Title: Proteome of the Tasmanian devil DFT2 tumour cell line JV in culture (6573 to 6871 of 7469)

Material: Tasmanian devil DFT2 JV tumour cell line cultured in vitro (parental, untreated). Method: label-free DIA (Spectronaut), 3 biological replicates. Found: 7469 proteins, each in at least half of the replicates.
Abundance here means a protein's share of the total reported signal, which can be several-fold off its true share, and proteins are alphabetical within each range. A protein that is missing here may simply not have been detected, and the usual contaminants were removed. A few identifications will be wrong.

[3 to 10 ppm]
* BMERB domain-containing protein (A0A7N4NGZ0)
* Centrosomal protein 192 (A0A7N4NSZ9)
* Ankyrin repeat domain 54 (A0A7N4NTV6)
* Microtubule associated protein 1A (A0A7N4P176)
* Uncharacterized protein (A0A7N4PFS1)
* TOG domain-containing protein (A0A7N4PH94)
* Cullin family profile domain-containing protein (A0A7N4PHA9)
* Rad50/SbcC-type AAA domain-containing protein (A0A7N4PJV4)
* WW domain containing oxidoreductase (A0A7N4UYM5)
* Chromo domain-containing protein (A0A7N4V5Z5)
* ATP binding cassette subfamily A member 1 (ABCA1)
* ATP binding cassette subfamily C member 10 (ABCC10)
* Abhydrolase domain containing 17A, depalmitoylase (ABHD17A)
* Abhydrolase domain containing 2, acylglycerol lipase (ABHD2)
* Arf-GAP with coiled-coil, ANK repeat and PH domain-containing protein (ACAP3)
* Actin-related protein 8 (ACTR8)
* ADAM metallopeptidase domain 12 (ADAM12)
* AarF domain containing kinase 1 (ADCK1)
* Adhesion G protein-coupled receptor L3 (ADGRL3)
* Aftiphilin (AFTPH)
* Activator of Hsp90 ATPase AHSA1-like N-terminal domain-containing protein (AHSA2P)
* Alpha-1,3-glucosyltransferase (ALG8)
* Anaphase-promoting complex subunit 16 (ANAPC16)
* Ankyrin repeat domain 49 (ANKRD49)
* Ankyrin repeat and sterile alpha motif domain containing 3 (ANKS3)
* Anoctamin (ANO1)
* AP-5 complex subunit mu-1 (AP5M1)
* Rho-GAP domain-containing protein (ARHGAP36)
* Rho GTPase activating protein 39 (ARHGAP39)
* Rho guanine nucleotide exchange factor 11 (ARHGEF11)
* Rho guanine nucleotide exchange factor 3 (ARHGEF3)
* Ankyrin repeat and SOCS box containing 6 (ASB6)
* ATPase family AAA domain containing 1 (ATAD1)
* Activating transcription factor 6 (ATF6)
* Autophagy related 14 (ATG14)
* Autophagy related 2B (ATG2B)
* ATPase cation transporting 13A2 (ATP13A2)
* Calcium-transporting ATPase (ATP2C1)
* Phospholipid-transporting ATPase (ATP8B2)
* BRCA1 associated RING domain 1 (BARD1)
* Bromodomain adjacent to zinc finger domain 2A (BAZ2A)
* Bardet-Biedl syndrome 4 (BBS4)
* Bardet-Biedl syndrome 9 (BBS9)
* BCL9 transcription coactivator (BCL9)
* BCL6 corepressor (BCOR)
* BLOC-1-related complex subunit 7 (BORCS7)
* Bromodomain containing 7 (BRD7)
* Bromodomain testis associated (BRDT)
* BTB domain containing 8 (BTBD8)
* Chromosome 18 open reading frame 25 (C18orf25)
* Chromosome 2 open reading frame 69 (C2orf69)
* Bombesin receptor activated protein (C6orf89)
* Carbonic anhydrase (CA9)
* Splicing factor Cactin (CACTIN)
* Calcium/calmodulin dependent protein kinase kinase 2 (CAMKK2)
* Calpain catalytic domain-containing protein (CAPN7)
* Protein CASC3 (CASC3)
* Caspase 2 (CASP2)
* Cytosolic arginine sensor for mTORC1 subunit 2 (CASTOR2)
* Coiled-coil domain containing 59 (CCDC59)
* Cellular communication network factor 2 (CCN2)
* Centriolar coiled-coil protein 110 (CCP110)
* CDC42 effector protein 4 (CDC42EP4)
* Cadherin 6 (CDH6)
* Cyclin dependent kinase 12 (CDK12)
* Cyclin dependent kinase inhibitor 1B (CDKN1B)
* Cadherin EGF LAG seven-pass G-type receptor 2 (CELSR2)
* DNA helicase (CHD9)
* Calmin (CLMN)
* Calsyntenin 1 (CLSTN1)
* Connector enhancer of kinase suppressor of Ras 2 (CNKSR2)
* COP1 E3 ubiquitin ligase (COP1)
* Cytoplasmic polyadenylation element binding protein 4 (CPEB4)
* CWF19 like cell cycle control factor 2 (CWF19L2)
* Cytochrome P450 family 1 subfamily B member 1 (CYP1B1)
* Dishevelled associated activator of morphogenesis 1 (DAAM1)
* Deoxycytidine kinase (DCK)
* DCN1-like protein (DCUN1D3)
* UDENN domain-containing protein (DENND1A)
* Dehydrogenase/reductase X-linked (DHRSX)
* Activating signal cointegrator 1 complex subunit 3 (DHX37)
* Disco interacting protein 2 homolog C (DIP2C)
* DnaJ heat shock protein family (Hsp40) member C28 (DNAJC28)
* DSN1 component of MIS12 kinetochore complex (DSN1)
* Dystrobrevin alpha (DTNA)
* E2F transcription factor 3 (E2F3)
* EF-hand calcium binding domain 7 (EFCAB7)
* EFR3 homolog A (EFR3A)
* non-specific serine/threonine protein kinase (EIF2AK4)
* Elongation of very long chain fatty acids protein 6 (ELOVL6)
* ZP domain-containing protein (ENG)
* Protein 4.1 (EPB41)
* ERCC1-like central domain-containing protein (ERCC1)
* Ethanolamine kinase 1 (ETNK1)
* FA core complex associated protein 100 (FAAP100)
* FAM20 C-terminal domain-containing protein (FAM20C)
* Family with sequence similarity 83 member D (FAM83D)
* FA complementation group A (FANCA)
* F-box and leucine rich repeat protein 15 (FBXL15)
* Fasciculation and elongation protein zeta 2 (FEZ2)
* FHF complex subunit HOOK interacting protein 2B (FHIP2B)
* FIG4 phosphoinositide 5-phosphatase (FIG4)
* Fibronectin type III domain containing 1 (FNDC1)
* Forkhead box J3 (FOXJ3)
* Alpha-L-fucosidase (FUCA2)
* Uncharacterized protein (G3VDX5)
* Uncharacterized protein (G3VG02)
* Plus3 domain-containing protein (G3VH36)
* TLE family member 2, transcriptional corepressor (G3VKC2)
* RecF/RecN/SMC N-terminal domain-containing protein (G3VLM8)
* CARD domain-containing protein (G3VVL9)
* Cadherin domain-containing protein (G3W2F2)
* DH domain-containing protein (G3WHM9)
* Galactose-3-O-sulfotransferase 1 (GAL3ST1)
* Glucosidase alpha, neutral C (GANC)
* DNA replication complex GINS protein PSF2 (GINS2)
* Golgin A1 (GOLGA1)
* RAB6-interacting golgin (GORAB)
* G protein-coupled receptor kinase (GRK5)
* G2 and S phase-expressed protein 1 N-terminal domain-containing protein (GTSE1)
* GULP PTB domain containing engulfment adaptor 1 (GULP1)
* Glucoside xylosyltransferase 1 (GXYLT1)
* HAUS augmin like complex subunit 4 (HAUS4)
* Histone deacetylase (HDAC4)
* HMG-box containing 4 (HMGXB4)
* Histamine N-methyltransferase (HNMT)
* Sulfatase N-terminal domain-containing protein (IDS)
* Intraflagellar transport 172 (IFT172)
* Fibronectin type-III domain-containing protein (IL13RA1)
* phosphoinositide 5-phosphatase (INPP5B)
* Tyrosine-protein kinase receptor (INSR)
* Integrin subunit alpha 11 (ITGA11)
* Kinase (ITPKC)
* Jumonji and AT-rich interaction domain containing 2 (JARID2)
* JunB proto-oncogene, AP-1 transcription factor subunit (JUNB)
* Uncharacterized protein (KANK1)
* Histone acetyltransferase (KAT8)
* BTB domain-containing protein (KBTBD7)
* Voltage-gated potassium channel subunit beta-1 (KCNAB2)
* Potassium channel tetramerization domain containing 3 (KCTD3)
* Kinesin-like protein (KIFC3)
* Kelch like family member 11 (KLHL11)
* Kelch like family member 28 (KLHL28)
* Kelch like family member 41 (KLHL41)
* [histone H4]-lysine(20) N-methyltransferase (KMT5A)
* Knl1 C-terminal RWD domain-containing protein (KNL1)
* LETM1 domain containing 1 (LETMD1)
* Phospholysine phosphohistidine inorganic pyrophosphate phosphatase (LHPP)
* EF-hand domain-containing protein (LOC100914430)
* Cytochrome P450 family 27 subfamily A member 1 (LOC100918281)
* Tetraspanin (LOC100919303)
* arylamine N-acetyltransferase (LOC100919466)
* Uncharacterized protein (LOC100920151)
* tRNA (uracil(54)-C(5))-methyltransferase (LOC100928618)
* Sushi domain-containing protein (LOC105750613)
* Acyl-CoA thioesterase 6 (LOC116419022)
* Phospholipid/glycerol acyltransferase domain-containing protein (LPCAT4)
* Lipoprotein lipase (LPL)
* Ligand dependent nuclear receptor interacting factor 1 (LRIF1)
* Leucine-rich repeat-containing protein 42 (LRRC42)
* Mitogen-activated protein kinase kinase kinase kinase 3 (MAP4K3)
* VOC domain-containing protein (MCEE)
* Multiple EGF like domains 6 (MEGF6)
* Multiple EGF like domains 8 (MEGF8)
* Methyltransferase like 15 (METTL15)
* Mex-3 RNA binding family member C (MEX3C)
* Microfibril associated protein 3 (MFAP3)
* P-type domain-containing protein (MGAM)
* alpha-1,6-mannosyl-glycoprotein 6-beta-N-acetylglucosaminyltransferase (MGAT5)
* E3 ubiquitin-protein ligase (MGRN1)
* Ubiquitin carboxyl-terminal hydrolase (MINDY2)
* A-kinase anchor protein 2 C-terminal domain-containing protein (MISP3)
* Microtubule interacting and trafficking domain containing 1 (MITD1)
* Metabolism of cobalamin associated D (MMADHC)
* Peptidase metallopeptidase domain-containing protein (MMP11)
* MPV17 mitochondrial inner membrane protein like 2 (MPV17L2)
* Muscle RAS oncogene homolog (MRAS)
* Mitochondrial translational initiation factor 3 (MTIF3)
* NEDD4 binding protein 2 like 2 (N4BP2L2)
* Nicotinate phosphoribosyltransferase (NAPRT)
* N-acetyltransferase domain-containing protein (NAT9)
* Nuclear receptor coactivator (NCOA3)
* Nuclear coactivator domain-containing protein (NCOA4)
* Nuclear receptor coactivator 6 (NCOA6)
* EF-hand domain-containing protein (NCS1)
* [heparan sulfate]-glucosamine N-sulfotransferase (NDST2)
* Neurofilament medium chain (NEFM)
* Nucleolus and neural progenitor protein-like N-terminal domain-containing protein (NEPRO)
* Neuroepithelial cell transforming 1 (NET1)
* Nuclear factor of activated T cells 3 (NFATC3)
* Nuclear transcription factor, X-box binding like 1 (NFXL1)
* N-acetylneuraminate pyruvate lyase (NPL)
* Guanylate cyclase (NPR2)
* Pro-neuregulin-1, membrane-bound isoform (NRG1)
* N(6)-L-threonylcarbamoyladenine synthase (OSGEPL1)
* PAS domain-containing protein (PER2)
* Peroxisomal biogenesis factor 10 (PEX10)
* Polyhomeotic homolog 1 (PHC1)
* PHD finger protein 20-like protein 1 (PHF20L1)
* N-acetylglucosaminylphosphatidylinositol deacetylase (PIGL)
* Protein kinase, membrane associated tyrosine/threonine 1 (PKMYT1)
* PBX/knotted 1 homeobox 1 (PKNOX1)
* Pleckstrin homology and RhoGEF domain containing G3 (PLEKHG3)
* PMS1 homolog 1, mismatch repair system component (PMS1)
* Dolichyl-phosphate-mannose--protein mannosyltransferase (POMT2)
* Protein phosphatase, Mg2+/Mn2+ dependent 1L (PPM1L)
* Protein phosphatase 1 regulatory subunit 15B (PPP1R15B)
* Uncharacterized protein (PROS1)
* Periaxin (PRX)
* Homologous-pairing protein 2 homolog (PSMC3IP)
* Phosphotriesterase-related protein (PTER)
* Protein tyrosine phosphatase 4A3 (PTP4A3)
* R3H domain-containing protein (R3HCC1)
* RAB11 family interacting protein 2 (RAB11FIP2)
* RAD51 associated protein 1 (RAD51AP1)
* RAP1 GTPase activating protein (RAP1GAP)
* Ras association domain family member 4 (RASSF4)
* RING-type E3 ubiquitin transferase (RC3H2)
* ATP-dependent DNA helicase (RECQL5)
* Regulatory factor X1 (RFX1)
* Ral guanine nucleotide dissociation stimulator like 2 (RGL2)
* Rho family GTPase 2 (RND2)
* RING-type domain-containing protein (RNF112)
* Ring finger protein 122 (RNF122)
* Retinitis pigmentosa GTPase regulator (RPGR)
* RPGRIP1 like (RPGRIP1L)
* RNA pseudouridine synthase D3 (RPUSD3)
* Ring finger and SPRY domain containing 1 (RSPRY1)
* RWD domain-containing protein 3 (RWDD3)
* SCY1 like pseudokinase 3 (SCYL3)
* SUMO specific peptidase 6 (SENP6)
* Septin (SEPTIN6)
* SH3 domain-binding protein 5 (SH3BP5)
* SH3 domain containing GRB2 like 2, endophilin A1 (SH3GL2)
* SNF2 histone linker PHD RING helicase (SHPRH)
* Solute carrier family 25 member 42 (SLC25A42)
* Solute carrier family 29 member 1 (Augustine blood group) (SLC29A1)
* Major facilitator superfamily (MFS) profile domain-containing protein (SLC2A13)
* Solute carrier family 35 member A1 (SLC35A1)
* Major facilitator superfamily (MFS) profile domain-containing protein (SLC37A3)
* Solute carrier family 39 member 13 (SLC39A13)
* Zinc transporter ZIP9 (SLC39A9)
* Anion exchange protein (SLC4A8)
* Sugar transporter SWEET1 (SLC50A1)
* Small integral membrane protein 5 (SMIM5)
* Single-strand-selective monofunctional uracil-DNA glycosylase 1 (SMUG1)
* Snurportin-1 (SNUPN)
* Sorting nexin 14 (SNX14)
* Sorting nexin family member 30 (SNX30)
* Spermatogenesis associated serine rich 2 like (SPATS2L)
* Kinetochore protein SPC25 (SPC25)
* Protein Spindly (SPDL1)
* Spindlin interactor and repressor of chromatin binding (SPINDOC)
* Spire type actin nucleation factor 1 (SPIRE1)
* Cohesin subunit SA (STAG3)
* Stomatin like 1 (STOML1)
* C2 domain-containing protein (SYT11)
* Transcription initiation factor TFIID subunit 2 (TAF2)
* TATA-box binding protein associated factor 6 like (TAF6L)
* Tetratricopeptide repeat, ankyrin repeat and coiled-coil containing 2 (TANC2)
* TBC1 domain family member 32 (TBC1D32)
* Endonuclease/exonuclease/phosphatase domain-containing protein (TDP2)
* Tudor domain-containing protein 7 (TDRD7)
* Transmembrane and coiled-coil domain family 3 (TMCC3)
* Transmembrane protein 141 (TMEM141)
* Transmembrane protein 222 (TMEM222)
* Transmembrane protein 231 (TMEM231)
* Transmembrane protein 38B (TMEM38B)
* TP53 regulated inhibitor of apoptosis 1 (TRIAP1)
* tRNA:m(4)X modification enzyme TRM13 (TRMT13)
* tRNA selenocysteine 1-associated protein 1 (TRNAU1AP)
* Tetraspanin (TSPAN5)
* Thioredoxin domain containing 11 (TXNDC11)
* UDP-N-acetylglucosamine pyrophosphorylase 1 like 1 (UAP1L1)
* UPF3A regulator of nonsense mediated mRNA decay (UPF3A)
* Ubiquitin carboxyl-terminal hydrolase (USP22)
* Ubiquitin carboxyl-terminal hydrolase (USP45)
* UV radiation resistance associated (UVRAG)
* UV-stimulated scaffold protein A (UVSSA)
* Valosin containing protein lysine methyltransferase (VCPKMT)
* Vestigial like family member 4 (VGLL4)
* WW domain containing adaptor with coiled-coil (WAC)
* Wiskott-Aldrich syndrome protein family member (WASF1)
* GATOR complex protein WDR24 (WDR24)
* WD and tetratricopeptide repeats 1 (WDTC1)
* Carbohydrate deacetylase (YDJC)
* Zinc finger and BTB domain containing 1 (ZBTB1)
* Zinc finger CCCH-type containing 12C (ZC3H12C)
* C4H2-type domain-containing protein (ZC4H2)
* Zinc finger CCHC-type containing 10 (ZCCHC10)
* Zinc finger CCHC-type and RNA-binding motif-containing protein 1 (ZCRB1)
* Zinc finger AN1-type containing 5 (ZFAND5)
* Putative zinc-finger domain-containing protein (ZFC3H1)
* Zinc finger protein 24 (ZNF24)
* Zinc finger protein 280D (ZNF280D)
* Zinc finger protein 318 (ZNF318)
* Zinc finger protein 384 (ZNF384)
* Zinc finger protein 446 (ZNF446)
* C2H2-type domain-containing protein (ZNF672)